SM 18:1;O2/24:2

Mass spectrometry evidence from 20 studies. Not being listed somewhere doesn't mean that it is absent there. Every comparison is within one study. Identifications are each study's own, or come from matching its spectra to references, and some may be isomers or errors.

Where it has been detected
  blood plasma (Homo sapiens)  3 studies
  ear skin (Mus musculus)  2 studies
  liver (Mus musculus)  2 studies
  blood serum (Mus musculus)  2 studies
  esophagus (Homo sapiens)  1 study
  bone (Homo sapiens)  1 study
  superior frontal grey matter (Homo sapiens)  1 study
  superior frontal white matter (Homo sapiens)  1 study
  superior parietal grey matter (Homo sapiens)  1 study
  superior parietal white matter (Homo sapiens)  1 study
  temporal cortex (Brodmann area 38) (Homo sapiens)  1 study
  dorsolateral prefrontal cortex (Homo sapiens)  1 study
  heart (Mus musculus)  1 study
  brown adipose tissue (Mus musculus)  1 study
  eye (Mus musculus)  1 study
  kidney (Mus musculus)  1 study
  skeletal muscle (Mus musculus)  1 study
  small intestine (Mus musculus)  1 study
  cecum (Mus musculus)  1 study
  cecum (Mus musculus with Bacteroides thetaiotaomicron)  1 study
  lung (Mus musculus)  1 study
  lung (Mus musculus with Mycobacterium tuberculosis)  1 study
  mPDAC1 cells (Mus musculus)  1 study
  pancreatic cancer cells (Mus musculus)  1 study
  spinal cord (Mus musculus)  1 study
  bone marrow-derived macrophages (Mus musculus)  1 study

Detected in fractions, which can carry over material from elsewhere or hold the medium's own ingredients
  corpus luteum, lipid droplets (Bos taurus)  1 study

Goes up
  hearts of adult male C57BL/6J mice | transverse aortic constriction vs sham, in Pla2g6 wild-type mice | 2× (n=4)

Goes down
  liver of Balb/c mice | C26-LIF KO tumor-bearing vs C26 tumor-bearing, both fed | 1.6× (n=6)